== PE 22:1_20:4 ==

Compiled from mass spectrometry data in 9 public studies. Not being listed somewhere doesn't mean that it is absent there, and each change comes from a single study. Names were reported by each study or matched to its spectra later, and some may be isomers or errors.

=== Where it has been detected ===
- MIA PaCa-2 cells (Homo sapiens) — 2 studies
- iPSC-derived cardiomyocytes (Homo sapiens) — 1 study
- A549 cells (Homo sapiens) — 1 study
- A549 cells (Homo sapiens with Rickettsia parkeri) — 1 study
- RCC4 cells (Homo sapiens) — 1 study
- adrenal gland (Mus musculus) — 1 study
- skeletal muscle (Mus musculus) — 1 study
- ear skin (Mus musculus) — 1 study
- liver (Mus musculus) — 1 study
- lung (Rattus norvegicus) — 1 study

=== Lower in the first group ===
- Fads2 knockout vs wild type, in skeletal muscle of 8-10 week old male C57BL/6J mice: 1.5× (n=3)